Small ribosomal subunit protein eS8B (rps802), Schizosaccharomyces pombe

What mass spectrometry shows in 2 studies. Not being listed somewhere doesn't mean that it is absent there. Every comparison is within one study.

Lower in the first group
* Schizosaccharomyces pombe whole-cell lysates; phosphate-free medium for 4 h vs before starvation: 1.5×
* Schizosaccharomyces pombe whole-cell lysates; phosphate-free medium for 8 h vs before starvation: 2.8×
* Schizosaccharomyces pombe whole-cell lysates; phosphate-free medium for 12 h vs before starvation: 4.2×
* Schizosaccharomyces pombe whole-cell lysates; phosphate-free medium for 24 h vs before starvation: 5.7×

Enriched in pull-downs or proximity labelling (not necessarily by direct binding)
* anti-GFP pull-downs from fission yeast cells; Hap2-GFP pull-down vs untagged control: 2× (n=3)